Homo sapiens Heart- and neural crest derivatives-expressed protein 1 (HAND1)

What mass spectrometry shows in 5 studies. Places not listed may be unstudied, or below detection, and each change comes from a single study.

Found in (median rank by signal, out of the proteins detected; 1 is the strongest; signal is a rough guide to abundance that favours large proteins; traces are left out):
- BE(2)-C cells [no. 2300 of 7400 (1 study)]
- embryoid bodies [no. 2300 of 4700 (1 study)]
- SH-SY5Y cells [no. 3200 of 7100 (4 studies, 2500 to 4000)]

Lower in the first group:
- differentiated vs undifferentiated, wild type, in human SH-SY5Y neuroblastoma cells: 2.5x (n=3)